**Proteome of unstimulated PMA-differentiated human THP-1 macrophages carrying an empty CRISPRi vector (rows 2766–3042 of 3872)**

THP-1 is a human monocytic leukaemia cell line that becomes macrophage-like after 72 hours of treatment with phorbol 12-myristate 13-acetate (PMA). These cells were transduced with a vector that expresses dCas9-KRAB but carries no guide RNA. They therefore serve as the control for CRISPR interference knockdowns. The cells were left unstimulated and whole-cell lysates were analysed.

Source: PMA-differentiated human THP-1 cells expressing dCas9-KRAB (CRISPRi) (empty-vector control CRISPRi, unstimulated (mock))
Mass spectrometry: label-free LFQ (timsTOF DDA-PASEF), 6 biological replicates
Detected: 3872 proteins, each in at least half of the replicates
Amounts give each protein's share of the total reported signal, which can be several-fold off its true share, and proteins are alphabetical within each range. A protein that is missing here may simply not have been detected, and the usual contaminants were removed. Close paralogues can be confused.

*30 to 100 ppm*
ABCA1, Phospholipid-transporting ATPase ABCA1
ABHD11, sn-1-specific diacylglycerol lipase ABHD11
ACSF3, Malonate--CoA ligase ACSF3, mitochondrial
ACTG1, Actin, cytoplasmic 2
ADGRE2, Adhesion G protein-coupled receptor E2
AK4, Adenylate kinase 4, mitochondrial
ALDH3A2, Aldehyde dehydrogenase family 3 member A2
ALDH6A1, Methylmalonate-semialdehyde/malonate-semialdehyde dehydrogenase [acylating], mitochondrial
ALG2, Alpha-1,3/1,6-mannosyltransferase ALG2
ANKLE2, Ankyrin repeat and LEM domain-containing protein 2
ANKRD44, Serine/threonine-protein phosphatase 6 regulatory ankyrin repeat subunit B
APIP, Methylthioribulose-1-phosphate dehydratase
ARFGAP3, ADP-ribosylation factor GTPase-activating protein 3
ARMC10, Armadillo repeat-containing protein 10
ARMT1, Damage-control phosphatase ARMT1
ATP6V0C, V-type proton ATPase 16 kDa proteolipid subunit c
BABAM2, BRISC and BRCA1-A complex member 2
BLVRB, Flavin reductase (NADPH)
BNIP1, Vesicle transport protein SEC20
BRD4, Bromodomain-containing protein 4
BTK, Tyrosine-protein kinase BTK
C2CD2L, Phospholipid transfer protein C2CD2L
C8orf33, UPF0488 protein C8orf33
CARD9, Caspase recruitment domain-containing protein 9
CARM1, Histone-arginine methyltransferase CARM1
CARS1, Cysteine--tRNA ligase, cytoplasmic
CASP1, Caspase-1
CASP8, Caspase-8
CCDC88A, Girdin
CD163, Scavenger receptor cysteine-rich type 1 protein M130
CDC16, Cell division cycle protein 16 homolog
CEMIP, Cell migration-inducing and hyaluronan-binding protein
CIAO1, Probable cytosolic iron-sulfur protein assembly protein CIAO1
CLASP2, CLIP-associating protein 2
CLCC1, Chloride channel CLIC-like protein 1
COQ9, Ubiquinone biosynthesis protein COQ9, mitochondrial
CPNE8, Copine-8
CRABP2, Cellular retinoic acid-binding protein 2
CRNKL1, Crooked neck-like protein 1
CRYZ, Quinone oxidoreductase
CSNK1A1, Casein kinase I isoform alpha
CSNK1D/CSNK1E, Casein kinase I isoform delta
CUL3, Cullin-3
CYP2S1, Cytochrome P450 2S1
DCTD, Deoxycytidylate deaminase
DCUN1D1, DCN1-like protein 1
DDX49, Probable ATP-dependent RNA helicase DDX49
DDX54, ATP-dependent RNA helicase DDX54
DENND3, DENN domain-containing protein 3
DERA, Deoxyribose-phosphate aldolase
DLGAP4, Disks large-associated protein 4
DNAJB1, DnaJ homolog subfamily B member 1
DNM1, Dynamin-1
DNPEP, Aspartyl aminopeptidase
DTX3L, E3 ubiquitin-protein ligase DTX3L
EFR3A, Protein EFR3 homolog A
EHHADH, Peroxisomal bifunctional enzyme
EHMT1, Histone-lysine N-methyltransferase EHMT1
EI24, Etoposide-induced protein 2.4 homolog
EIF2B2, Translation initiation factor eIF2B subunit beta
EIF4E2, Eukaryotic translation initiation factor 4E type 2
EMC4, ER membrane protein complex subunit 4
EMILIN2, EMILIN-2
EML3, Echinoderm microtubule-associated protein-like 3
ERO1B, ERO1-like protein beta
ESF1, ESF1 homolog
EXOC1, Exocyst complex component 1
EZH2, Histone-lysine N-methyltransferase EZH2
F11R, Junctional adhesion molecule A
FAM114A2, Protein FAM114A2
FAM136A, Protein FAM136A
FAM20C, Extracellular serine/threonine protein kinase FAM20C
FAM98B, Protein FAM98B
FBP1, Fructose-1,6-bisphosphatase 1
FERMT2, Fermitin family homolog 2
GALNT7, N-acetylgalactosaminyltransferase 7
GAMT, Guanidinoacetate N-methyltransferase
GID8, Glucose-induced degradation protein 8 homolog
GLMN, Glomulin
GLRX, Glutaredoxin-1
GM2A, Ganglioside GM2 activator
GON7, EKC/KEOPS complex subunit GON7
GOPC, Golgi-associated PDZ and coiled-coil motif-containing protein
GPAT4, Glycerol-3-phosphate acyltransferase 4
GPHN, Gephyrin
GRAMD4, GRAM domain-containing protein 4
GTF3C1, General transcription factor 3C polypeptide 1
GTF3C3, General transcription factor 3C polypeptide 3
GTF3C5, General transcription factor 3C polypeptide 5
GYS1, Glycogen [starch] synthase, muscle
HEATR3, HEAT repeat-containing protein 3
HOOK3, Protein Hook homolog 3
HSD17B7, 3-keto-steroid reductase/17-beta-hydroxysteroid dehydrogenase 7
HSPA13, Heat shock 70 kDa protein 13
HSPA14, Heat shock 70 kDa protein 14
HSPBP1, Hsp70-binding protein 1
IER3IP1, Immediate early response 3-interacting protein 1
IGBP1, Immunoglobulin-binding protein 1
INPP1, Inositol polyphosphate 1-phosphatase
INTS10, Integrator complex subunit 10
INTS11, Integrator complex subunit 11
INTS7, Integrator complex subunit 7
ITGA6, Integrin alpha-6
IWS1, Protein IWS1 homolog
KANK2, KN motif and ankyrin repeat domain-containing protein 2
KDSR, 3-ketodihydrosphingosine reductase
KEAP1, Kelch-like ECH-associated protein 1
KIF2A, Kinesin-like protein KIF2A
KTI12, Protein KTI12 homolog
LAIR1, Leukocyte-associated immunoglobulin-like receptor 1
LARP4B, La-related protein 4B
LCP2, Lymphocyte cytosolic protein 2
LIMD2, LIM domain-containing protein 2
LSM14A, Protein LSM14 homolog A
LUZP1, Leucine zipper protein 1
MAD1L1, Mitotic spindle assembly checkpoint protein MAD1
MAP2K1, Dual specificity mitogen-activated protein kinase kinase 1
MARCKS, Myristoylated alanine-rich C-kinase substrate
MCAT, Malonyl-CoA-acyl carrier protein transacylase, mitochondrial
MCRIP1, Mapk-regulated corepressor-interacting protein 1
MFN2, Mitofusin-2
MLLT1, Protein ENL
MPDU1, Mannose-P-dolichol utilization defect 1 protein
MPHOSPH8, M-phase phosphoprotein 8
MPST, 3-mercaptopyruvate sulfurtransferase
MRPL33, Large ribosomal subunit protein bL33m
MRPS28, Small ribosomal subunit protein bS1m
MRPS35, Small ribosomal subunit protein mS35
MTFR1L, Mitochondrial fission regulator 1-like
MTMR12, Myotubularin-related protein 12
MX1, Interferon-induced GTP-binding protein Mx1
MX2, Interferon-induced GTP-binding protein Mx2
MYLK, Myosin light chain kinase, smooth muscle
MYO18A, Unconventional myosin-XVIIIa
MYO1C, Unconventional myosin-Ic
NAGK, N-acetyl-D-glucosamine kinase
NCK2, Cytoplasmic protein NCK2
NCS1, Neuronal calcium sensor 1
NDRG3, Protein NDRG3
NDUFAF3, NADH dehydrogenase [ubiquinone] 1 alpha subcomplex assembly factor 3
NDUFB8, NADH dehydrogenase [ubiquinone] 1 beta subcomplex subunit 8, mitochondrial
NELFB, Negative elongation factor B
NHERF1, Na(+)/H(+) exchange regulatory cofactor NHE-RF1
NIF3L1, NIF3-like protein 1
NMD3, 60S ribosomal export protein NMD3
NMI, N-myc-interactor
NOL10, Nucleolar protein 10
NRBP1, Nuclear receptor-binding protein
NSUN4, 5-cytosine rRNA methyltransferase NSUN4
NT5C2, Cytosolic purine 5'-nucleotidase
NUP188, Nucleoporin NUP188
OCIAD2, OCIA domain-containing protein 2
OXSR1, Serine/threonine-protein kinase OSR1
PARP4, Protein mono-ADP-ribosyltransferase PARP4
PCCA, Propionyl-CoA carboxylase alpha chain, mitochondrial
PCCB, Propionyl-CoA carboxylase beta chain, mitochondrial
PCNP, PEST proteolytic signal-containing nuclear protein
PDP1, [Pyruvate dehydrogenase [acetyl-transferring]]-phosphatase 1, mitochondrial
PDXDC1, Pyridoxal-dependent decarboxylase domain-containing protein 1
PEDS1, Plasmanylethanolamine desaturase 1
PEF1, Peflin
PGM3, Phosphoacetylglucosamine mutase
PHF6, PHD finger protein 6
PIGG, GPI ethanolamine phosphate transferase 2, catalytic subunit
PIGT, GPI-anchor transamidase component PIGT
PIP4K2C, Phosphatidylinositol 5-phosphate 4-kinase type-2 gamma
PITHD1, PITH domain-containing protein 1
PLAU, Urokinase-type plasminogen activator
PLEKHA2, Pleckstrin homology domain-containing family A member 2
POLR1D, DNA-directed RNA polymerases I and III subunit RPAC2
POLR1G, DNA-directed RNA polymerase I subunit RPA34
PPIL1, Peptidyl-prolyl cis-trans isomerase-like 1
PPIL3, Peptidyl-prolyl cis-trans isomerase-like 3
PPME1, Protein phosphatase methylesterase 1
PPP1R12C, Protein phosphatase 1 regulatory subunit 12C
PPP2R5A, Serine/threonine-protein phosphatase 2A 56 kDa regulatory subunit alpha isoform
PPP4R3A, Serine/threonine-protein phosphatase 4 regulatory subunit 3A
PRPSAP1, Phosphoribosyl pyrophosphate synthase-associated protein 1
PTPN23, Tyrosine-protein phosphatase non-receptor type 23
PTPRK, Receptor-type tyrosine-protein phosphatase kappa
PYCR1, Pyrroline-5-carboxylate reductase 1, mitochondrial
PYM1, Partner of Y14 and mago
QTRT1, Queuine tRNA-ribosyltransferase catalytic subunit 1
RAB24, Ras-related protein Rab-24
RAB2B, Ras-related protein Rab-2B
RAB9A, Ras-related protein Rab-9A
RABGAP1L, Rab GTPase-activating protein 1-like
RABL6, Rab-like protein 6
RAD23A, UV excision repair protein RAD23 homolog A
RAF1, RAF proto-oncogene serine/threonine-protein kinase
RANBP10, Ran-binding protein 10
RANBP3, Ran-binding protein 3
RAP2C, Ras-related protein Rap-2c
RASAL2, Ras GTPase-activating protein nGAP
RBM22, Pre-mRNA-splicing factor RBM22
RDH10, Retinol dehydrogenase 10
RFC2, Replication factor C subunit 2
RFT1, Man(5)GlcNAc(2)-PP-dolichol translocation protein RFT1
RIC8A, Chaperone Ric-8A
RLF, Zinc finger protein Rlf
RND3, Rho-related GTP-binding protein RhoE
RNF213, E3 ubiquitin-protein ligase RNF213
RNF40, E3 ubiquitin-protein ligase BRE1B
RRAGC/RRAGD, Ras-related GTP-binding protein C
RRP9, U3 small nucleolar RNA-interacting protein 2
SAFB2, Scaffold attachment factor B2
SAP30BP, SAP30-binding protein
SCO2, Protein SCO2 homolog, mitochondrial
SEPTIN6, Septin-6
SETD3, Actin-histidine N-methyltransferase
SIN3A, Paired amphipathic helix protein Sin3a
SIPA1, Signal-induced proliferation-associated protein 1
SLC12A9, Solute carrier family 12 member 9
SLC1A3, Excitatory amino acid transporter 1
SLC25A19, Mitochondrial thiamine pyrophosphate carrier
SLC27A1, Long-chain fatty acid transport protein 1
SLC39A11, Zinc transporter ZIP11
SLC44A1, Choline transporter-like protein 1
SLC9A1, Sodium/hydrogen exchanger 1
SMAP, Small acidic protein
SMC4, Structural maintenance of chromosomes protein 4
SNX18, Sorting nexin-18
SNX8, Sorting nexin-8
SP100, Nuclear autoantigen Sp-100
SPNS1, Protein spinster homolog 1
SRC, Proto-oncogene tyrosine-protein kinase Src
STAMBP, STAM-binding protein
STAT6, Signal transducer and activator of transcription 6
STRIP1, Striatin-interacting protein 1
SULT1A1/SULT1A2, Sulfotransferase 1A1
SYNE3, Nesprin-3
SYNGR2, Synaptogyrin-2
TAB1, TGF-beta-activated kinase 1 and MAP3K7-binding protein 1
TARS2, Threonine--tRNA ligase, mitochondrial
TASOR, Protein TASOR
TBC1D1, TBC1 domain family member 1
TBC1D13, TBC1 domain family member 13
TBC1D5, TBC1 domain family member 5
THOC7, THO complex subunit 7
TK1, Thymidine kinase, cytosolic
TLE3, Transducin-like enhancer protein 3
TMEM126A, Transmembrane protein 126A
TMEM63B, Mechanosensitive cation channel TMEM63B
TMPPE, Transmembrane protein with metallophosphoesterase domain
TOE1, Target of EGR1 protein 1
TRAF3IP3, TRAF3-interacting JNK-activating modulator
TRIM33, E3 ubiquitin-protein ligase TRIM33
TRIP11, Thyroid receptor-interacting protein 11
TRIP13, Pachytene checkpoint protein 2 homolog
TRIP6, Thyroid receptor-interacting protein 6
TTC9C, Tetratricopeptide repeat protein 9C
TTI1, TELO2-interacting protein 1 homolog
TUBGCP2, Gamma-tubulin complex component 2
UBFD1, Ubiquitin domain-containing protein UBFD1
UQCR10, Cytochrome b-c1 complex subunit 9
USP8, Ubiquitin carboxyl-terminal hydrolase 8
UTP14A, U3 small nucleolar RNA-associated protein 14 homolog A
UTP6, U3 small nucleolar RNA-associated protein 6 homolog
VPS16, Vacuolar protein sorting-associated protein 16 homolog
VPS25, Vacuolar protein-sorting-associated protein 25
VPS37B, Vacuolar protein sorting-associated protein 37B
VPS4A, Vacuolar protein sorting-associated protein 4A
VRK1, Serine/threonine-protein kinase VRK1
WDR11, WD repeat-containing protein 11
WDR33, pre-mRNA 3' end processing protein WDR33
WDR4, tRNA (guanine-N(7)-)-methyltransferase non-catalytic subunit WDR4
XPO5, Exportin-5
XPOT, Exportin-T
YIPF5, Protein YIPF5
YKT6, Synaptobrevin homolog YKT6
YME1L1, ATP-dependent zinc metalloprotease YME1L1
ZC3H11A, Zinc finger CCCH domain-containing protein 11A
ZC3H15, Zinc finger CCCH domain-containing protein 15
ZCCHC8, Zinc finger CCHC domain-containing protein 8
ZNF281, Zinc finger protein 281
ZNF512, Zinc finger protein 512
ZNF622, Cytoplasmic 60S subunit biogenesis factor ZNF622